**Homo sapiens MTMR6, Phosphatidylinositol-3,5-bisphosphate 3-phosphatase MTMR6 (entries 1 to 249 of 499)**

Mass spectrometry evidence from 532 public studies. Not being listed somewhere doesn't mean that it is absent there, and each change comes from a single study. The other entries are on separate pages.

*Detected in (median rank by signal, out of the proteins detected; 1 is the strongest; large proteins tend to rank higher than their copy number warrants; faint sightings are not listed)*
  aortic smooth muscle cells: rank 1300 of 5300 (1 study)
  skull: rank 1300 of 5100 (1 study)
  fibroblasts (Homo sapiens with Murine respirovirus): rank 1600 of 7300 (1 study)
  carotid artery: rank 880 of 2200 (1 study)
  MRC-5 cells (Homo sapiens with Simian adenovirus Y25 with Severe acute respiratory syndrome coronavirus 2): rank 1500 of 5900 (1 study)
  testis: rank 1600 of 5700 (1 study)
  TIG-3 cells: rank 1700 of 6700 (1 study)
  HFFF2 cells (Homo sapiens with Human betaherpesvirus 5): rank 1800 of 6800 (1 study)
  BJ-5ta cells: rank 1800 of 6400 (1 study)
  vertebra: rank 1700 of 5700 (1 study)
  kidney tubular epithelial cells: rank 2100 of 9200 (1 study)
  LM2 cells: rank 1900 of 7400 (1 study)
  SK-BR-3 cells: rank 1700 of 5600 (1 study)
  GSC456 glioblastoma stem cells: rank 1900 of 7000 (1 study)
  HFFF2 cells: rank 2000 of 6700 (1 study)
  MDA-MB-231-LM2 cells: rank 1800 of 5600 (1 study)
  K029A cells: rank 1900 of 6300 (1 study)
  NB1 cells: rank 2300 of 8300 (2 studies, 1800 to 2700)
  iPSC-derived endothelial cells: rank 2100 of 6700 (1 study)
  KGN cells: rank 1700 of 4200 (2 studies, 1500 to 1900)
  aortic endothelial cells: rank 2400 of 8600 (1 study)
  hTERT RPE-1 cells: rank 2200 of 7100 (3 studies, 1800 to 2400)
  vertebra bone marrow: rank 1900 of 5400 (1 study)
  bone marrow mesenchymal stromal cells: rank 1800 of 4800 (2 studies, 740 to 2900)
  lung endothelial cells: rank 2400 of 8500 (1 study)
  blood outgrowth endothelial cells: rank 2400 of 8300 (1 study)
  liver endothelial cells: rank 2500 of 8400 (1 study)
  pelvis: rank 2000 of 5400 (1 study)
  cultured breast cell line: rank 2200 of 6900 (1 study)
  cardiac endothelial cells: rank 2500 of 8400 (1 study)
  brain endothelial cells: rank 2500 of 8500 (1 study)
  endothelial cells: rank 1800 of 4300 (1 study)
  lymphoma cell lines: rank 2600 of 9100 (1 study)
  LS1034 cells: rank 2500 of 7900 (1 study)
  foreskin fibroblasts: rank 2400 of 7200 (1 study)
  Ewing sarcoma cells: rank 2400 of 7300 (1 study)
  U1 cells (Homo sapiens with Human immunodeficiency virus 1): rank 2200 of 6400 (1 study)
  LS180 cells: rank 2900 of 11000 (1 study)
  Flp-In T-REx 293 cells: rank 2600 of 8300 (1 study)
  D283 Med cells: rank 2800 of 9600 (1 study)
  1BR3-hTERT cells: rank 2400 of 7400 (1 study)
  BT-549 cells: rank 2200 of 6100 (2 studies, 2100 to 2400)
  iPSC-derived macrophages: rank 2400 of 7200 (2 studies, 2000 to 2900)
  kidney endothelial cells: rank 2600 of 8500 (1 study)
  BJ fibroblasts: rank 1400 of 2500 (1 study)
  SNU-387 cells: rank 2300 of 6300 (2 studies, 1800 to 2800)
  MRC-5 cells: rank 2000 of 4700 (2 studies, 1600 to 2400)
  organotypic epidermis: rank 2400 of 6700 (1 study)
  A673 cells: rank 2200 of 5900 (2 studies, 2100 to 2400)
  pericytes: rank 2400 of 6500 (1 study)
  MFM223 and MDA-MB-231 cells: rank 2400 of 6900 (1 study)
  appendix: rank 1300 of 2000 (1 study)
  MOLM-13 cells: rank 2600 of 7600 (2 studies, 2100 to 3000)
  IMR-90 cells: rank 2600 of 7500 (1 study)
  Caco-2 cells: rank 2200 of 5500 (2 studies, 2000 to 2300)
  lentoid bodies: rank 2800 of 8700 (1 study)
  A549 cells (Homo sapiens with Simian adenovirus Y25 with Severe acute respiratory syndrome coronavirus 2): rank 2400 of 6400 (1 study)
  placenta barrier model: rank 2500 of 7000 (1 study)
  RC-K8 cells: rank 2600 of 7800 (1 study)
  CD8+ CAR-T cells: rank 2400 of 6400 (1 study)
  carotid atherosclerotic plaque: rank 2000 of 4400 (1 study)
  left ventricle: rank 2200 of 5600 (4 studies, 1900 to 3100)
  endothelial colony forming cells: rank 2800 of 8300 (1 study)
  THP-1 macrophages (Homo sapiens with Vaccinia virus): rank 2600 of 7200 (1 study)
  ARPE-19 cells: rank 2800 of 8300 (1 study)
  midbrain organoids: rank 2400 of 6300 (1 study)
  osteoblasts: rank 2600 of 7100 (1 study)
  pelvis bone marrow: rank 2300 of 5500 (1 study)
  T47D cells: rank 2300 of 5200 (2 studies, 1900 to 2600)
  coronary artery endothelial cells: rank 2200 of 4800 (1 study)
  mesenchymal stem cells: rank 2500 of 6300 (3 studies, 2100 to 3100)
  HFFF-TERT fibroblasts (Homo sapiens with Human betaherpesvirus 5): rank 2700 of 7000 (2 studies, 2000 to 3300)
  1321N1 cells: rank 3300 of 11000 (1 study)
  MEL202 R625G-DEG cells: rank 2900 of 7900 (1 study)
  prefrontal cortex: rank 3000 of 8500 (1 study)
  monocyte-derived mature dendritic cells (Homo sapiens with Human alphaherpesvirus 1): rank 2000 of 3900 (1 study)
  pericytes (Homo sapiens with Severe acute respiratory syndrome coronavirus 2): rank 2600 of 6500 (1 study)
  urothelial cells (Homo sapiens with BK polyomavirus): rank 2800 of 7500 (1 study)
  pericytes (Homo sapiens with Human immunodeficiency virus 1 with Severe acute respiratory syndrome coronavirus 2): rank 2600 of 6500 (1 study)
  HUVEC: rank 2600 of 6500 (5 studies, 2600 to 3300)
  umbilical vein endothelial cells: rank 2500 of 5900 (3 studies, 2100 to 3100)
  WM239A cells: rank 2700 of 7200 (1 study)
  left atrium: rank 2400 of 5300 (1 study)
  SNU-C5 cells (Homo sapiens with Escherichia coli): rank 3100 of 9100 (1 study)
  dental pulp stem cells: rank 2200 of 4400 (1 study)
  right atrium: rank 2400 of 5200 (2 studies)
  KM12L4a cells: rank 2500 of 5600 (1 study)
  heart left ventricle: rank 2700 of 6800 (2 studies)
  U-937 cells: rank 2600 of 6400 (3 studies, 2100 to 3000)
  SK-MEL-28 cells: rank 3400 of 11000 (1 study)
  temporal cortex: rank 2200 of 4300 (1 study)
  SUM159PT cells: rank 2500 of 5600 (5 studies, 1400 to 3700)
  HEK293T cells (Homo sapiens with Severe acute respiratory syndrome coronavirus 2): rank 2400 of 5200 (1 study)
  NCI-H1568 cells: rank 2800 of 7200 (1 study)
  SNU-C5 cells: rank 3000 of 8000 (1 study)
  MM6 cells: rank 2600 of 5900 (1 study)
  myotubes: rank 2300 of 4800 (1 study)
  brain microvascular endothelial cells: rank 2400 of 4900 (5 studies, 2100 to 2600)
  BE(2)-C cells: rank 2500 of 5400 (2 studies, 2300 to 2700)
  Hs 578T cells: rank 2500 of 5600 (2 studies, 1100 to 4000)
  urothelial cells: rank 2900 of 7500 (1 study)
  HT-1080 cells: rank 2700 of 6200 (4 studies, 2300 to 4600)
  iPSC-derived microglia: rank 2800 of 6700 (2 studies, 1700 to 3800)
  mesangial cells: rank 2800 of 6800 (1 study)
  cholangiocytes: rank 3000 of 7500 (1 study)
  iPSC-derived neuronal cells: rank 3000 of 7600 (1 study)
  blood neutrophils: rank 2300 of 4500 (3 studies, 2100 to 2300)
  giant cell tumor of bone cells: rank 2900 of 7000 (1 study)
  dermal lymphatic endothelial cells: rank 2400 of 4600 (1 study)
  LNCaP AI cells: rank 2800 of 6700 (1 study)
  BT-474 cells: rank 2600 of 5600 (3 studies, 1800 to 4300)
  NALM-6 cells: rank 3100 of 8100 (1 study)
  prostate tumor orthograft (Homo sapiens with Mus musculus): rank 1900 of 3100 (1 study)
  skeletal muscle: rank 2400 of 4900 (2 studies, 1900 to 3000)
  HFFF-TERT fibroblasts (Homo sapiens with Vaccinia virus): rank 2900 of 6900 (2 studies, 1800 to 4000)
  HFFF-TERT fibroblasts: rank 2900 of 6900 (2 studies, 1900 to 3800)
  OV81.2 cells: rank 3000 of 7200 (1 study)
  Mono-Mac-6 cells: rank 2700 of 6000 (1 study)
  interventricular septum: rank 2600 of 5400 (1 study)
  breast: rank 3000 of 7300 (1 study)
  bronchial epithelial cells (Homo sapiens with Severe acute respiratory syndrome-related coronavirus): rank 2600 of 5400 (1 study)
  substantia nigra: rank 2500 of 5200 (1 study)
  skull bone marrow: rank 2300 of 4300 (1 study)
  low-grade serous ovarian cancer cells: rank 2100 of 3400 (1 study)
  bone marrow mesenchymal stem cells: rank 2600 of 5500 (2 studies, 2400 to 2900)
  OCI-AML2 cells: rank 2600 of 5200 (2 studies, 2200 to 3000)
  dermal microvascular endothelial cells: rank 2900 of 6500 (1 study)
  lung microvascular endothelial cells: rank 2400 of 4600 (1 study)
  bronchial epithelial cells (Homo sapiens with Severe acute respiratory syndrome coronavirus 2): rank 2600 of 5400 (1 study)
  A375 cells: rank 2800 of 6200 (9 studies, middle half 2500 to 3300)
  MEG-01 cells: rank 3100 of 7300 (2 studies, 2800 to 3400)
  143B cells: rank 2500 of 4500 (1 study)
  monocytes: rank 2000 of 2800 (1 study)
  monocyte-derived macrophages: rank 2800 of 5800 (4 studies, 2200 to 4500)
  EOL-1 cells: rank 2800 of 5900 (1 study)
  PL-21 cells: rank 2800 of 5700 (1 study)
  gingival fibroblasts (Homo sapiens with Human alphaherpesvirus 1): rank 2700 of 5200 (1 study)
  A-498 cells: rank 3200 of 7400 (1 study)
  renal proximal tubular epithelial cells (Homo sapiens with BK polyomavirus): rank 3200 of 7500 (1 study)
  ML-2 cells: rank 2800 of 5800 (1 study)
  renal proximal tubular epithelial cells: rank 3300 of 7500 (1 study)
  skin fibroblasts: rank 2700 of 5100 (4 studies, 2400 to 2900)
  fibroblasts (Homo sapiens with human cytomegalovirus): rank 3000 of 6600 (1 study)
  A2780 cells: rank 3300 of 7600 (2 studies, 2200 to 4300)
  HPNE cells: rank 2600 of 4900 (1 study)
  SH-SY5Y cells: rank 3300 of 7500 (10 studies, middle half 2600 to 3900)
  Huh7 cells: rank 3600 of 9000 (4 studies, 3100 to 6300)
  olfactory neuroepithelial cells: rank 2000 of 2900 (1 study)
  T2 cells: rank 2600 of 4700 (1 study)
  LNCaP cells: rank 3000 of 6400 (4 studies, 2800 to 3500)
  bronchial epithelial cells: rank 2800 of 5500 (1 study)
  trophoblast stem cells: rank 2700 of 5200 (2 studies, 1900 to 3500)
  iPSC-derived astrocytes (Homo sapiens with JC polyomavirus): rank 3300 of 7600 (1 study)
  skin organoid epidermis: rank 3200 of 7100 (1 study)
  coronary artery smooth muscle cells: rank 2400 of 3800 (1 study)
  monocyte-derived mature dendritic cells (Homo sapiens with Human alphaherpesvirus 2): rank 2400 of 3900 (1 study)
  sperm: rank 2700 of 5000 (3 studies, 2100 to 3900)
  THP-1 macrophages: rank 2800 of 5500 (6 studies, 2500 to 3400)
  glioma stem cells: rank 3600 of 8500 (2 studies, 3300 to 3800)
  myoblasts (Homo sapiens with Zika virus): rank 2200 of 3300 (1 study)
  iPSC-derived astrocytes: rank 3200 of 6900 (3 studies, 2700 to 3200)
  myoblasts: rank 2300 of 3400 (1 study)
  dentate gyrus: rank 2700 of 4900 (1 study)
  THP-1 cells: rank 3000 of 6100 (9 studies, middle half 2700 to 3200)
  dermal fibroblasts: rank 3000 of 5800 (7 studies, 2100 to 3700)
  skeletal muscle myotubes: rank 2200 of 3300 (1 study)
  MCF10A cells: rank 3300 of 7300 (4 studies, 1600 to 4400)
  adrenal gland: rank 3300 of 6900 (2 studies, 2300 to 4300)
  Ewing sarcoma xenograft tumors (Homo sapiens with Mus musculus): rank 3000 of 5600 (1 study)
  A549-ACE2 cells: rank 3100 of 6300 (1 study)
  CD4+CCR6+ T cells: rank 2800 of 5000 (1 study)
  A549-ACE2 cells (Homo sapiens with Severe acute respiratory syndrome coronavirus 2): rank 3200 of 6300 (1 study)
  GAMG cells: rank 3300 of 7000 (2 studies, 2800 to 3800)
  AML cells: rank 3100 of 6200 (2 studies, 2400 to 3900)
  granulosa cells: rank 2900 of 5200 (2 studies, 2600 to 3100)
  white matter: rank 3300 of 6900 (1 study)
  HEK293 cells: rank 3400 of 7200 (23 studies, middle half 2700 to 4200)
  NBL-S cells: rank 2500 of 3900 (1 study)
  HEK293T cells: rank 3400 of 7200 (17 studies, middle half 3000 to 4300)
  RKO cells: rank 3400 of 7000 (5 studies, 2900 to 4000)
  ovarian clear cell carcinoma cells: rank 3100 of 6100 (1 study)
  microglia: rank 3400 of 7200 (1 study)
  OCI-AML5 cells: rank 3100 of 5900 (1 study)
  SCC13 cells: rank 2700 of 4400 (1 study)
  H1299 cells: rank 3500 of 7500 (2 studies, 3000 to 4000)
  macrophages: rank 2500 of 3900 (1 study)
  TEX cells: rank 3300 of 6800 (1 study)
  thoracic aorta: rank 3400 of 6800 (1 study)
  keratinocytes: rank 2600 of 4000 (3 studies, 1700 to 2800)
  glioblastoma cells: rank 3500 of 7200 (3 studies, 2600 to 4400)
  prostate cancer cells: rank 3700 of 8400 (2 studies, 3000 to 4400)
  SaOS-2 cells: rank 3400 of 7000 (1 study)
  pancreas: rank 3300 of 6400 (2 studies, 2600 to 3900)
  KBM-7 cells: rank 3600 of 7500 (1 study)
  liver: rank 3200 of 6100 (5 studies, 1800 to 5000)
  HFF-1 cells (Homo sapiens with Human betaherpesvirus 5): rank 3000 of 5100 (1 study)
  AsPC-1 cells: rank 3400 of 6700 (1 study)
  A549 cells (Homo sapiens with Influenza A virus): rank 3900 of 8800 (2 studies, 3800 to 4000)
  Jurkat cells: rank 3500 of 7100 (10 studies, middle half 3000 to 4200)
  2-cell embryo: rank 3300 of 6100 (1 study)
  JHOC-5 cells: rank 3500 of 6900 (2 studies, 3000 to 3900)
  U2OS cells: rank 3600 of 7500 (8 studies, middle half 3000 to 4300)
  SK-N-BE(2) cells: rank 3400 of 6800 (2 studies, 3100 to 3800)
  HaCaT cells (Homo sapiens with Human alphaherpesvirus 1): rank 3200 of 5800 (1 study)
  MM.1S cells: rank 3500 of 7000 (3 studies, 3400 to 4100)
  MV4-11 cells: rank 3500 of 7000 (4 studies, 3200 to 3700)
  NCI-H929 cells: rank 3900 of 8500 (1 study)
  skin: rank 3100 of 5400 (1 study)
  OCI-AML3 cells: rank 3000 of 5200 (2 studies, 2900 to 3200)
  germinal vesicle oocytes: rank 3300 of 6000 (1 study)
  MD55A3 cells: rank 3700 of 7700 (1 study)
  MCF7 and T47D cells: rank 3600 of 7400 (1 study)
  KG-1a cells: rank 3300 of 6000 (1 study)
  monocyte-derived mature dendritic cells: rank 2600 of 3800 (1 study)
  MDA-MB-468 cells: rank 3500 of 6700 (3 studies, 1600 to 3800)
  bone marrow stromal stem cells: rank 2600 of 3700 (1 study)
  cancer-associated fibroblasts: rank 3500 of 6700 (2 studies, 2600 to 4400)
  neutrophils: rank 3000 of 5000 (1 study)
  Flp-In 293 cells: rank 3700 of 7700 (1 study)
  trophectoderm-like cells: rank 4000 of 8600 (1 study)
  MIA PaCa-2 cells: rank 3600 of 6900 (4 studies, 2800 to 4600)
  kidney: rank 3400 of 6400 (1 study)
  tumor: rank 3400 of 6200 (1 study)
  synovial membrane: rank 3600 of 7000 (1 study)
  SK-OV-3 cells: rank 3000 of 4900 (2 studies, 2900 to 3100)
  myocardium: rank 3400 of 6000 (1 study)
  HL-60 cells: rank 3300 of 5700 (3 studies, 2400 to 4000)
  brain: rank 3500 of 6300 (1 study)
  iPSC-derived cortical neurons: rank 3000 of 4600 (1 study)
  AC16 cells (Homo sapiens with Severe acute respiratory syndrome coronavirus 2): rank 2900 of 4400 (1 study)
  iPSC-derived neurons: rank 3800 of 7500 (4 studies, 1900 to 4400)
  NCI-H2030 cells: rank 3500 of 6200 (1 study)
  LPS141 cells: rank 3600 of 6600 (1 study)
  osteosarcoma cells: rank 3700 of 7100 (1 study)
  fibroblasts: rank 3700 of 7000 (4 studies, 1600 to 4900)
  HFF-1 cells: rank 3700 of 7200 (2 studies, 3300 to 4100)
  pleura: rank 3300 of 5500 (1 study)
  OKF6/TERT1 cells: rank 2800 of 4100 (1 study)
  articular chondrocytes: rank 3700 of 7200 (1 study)
  N/TERT keratinocytes: rank 3000 of 4700 (1 study)
  EGI-1 cells: rank 3400 of 5800 (1 study)
  HMC3 cells: rank 4000 of 8200 (1 study)
  A549-hACE2 cells (Homo sapiens with Severe acute respiratory syndrome coronavirus 2): rank 3600 of 6700 (1 study)
  AGS cells: rank 3200 of 5300 (3 studies, 1600 to 3600)
  HBEC3-KT cells: rank 3000 of 4600 (1 study)
  cancer cell lines: rank 3700 of 6900 (2 studies, 3600 to 3900)
  heart: rank 3000 of 4400 (1 study)
  HCT116 cells: rank 3900 of 7500 (8 studies, middle half 3500 to 4300)
  cerebral organoids: rank 3900 of 7500 (3 studies, 3400 to 4600)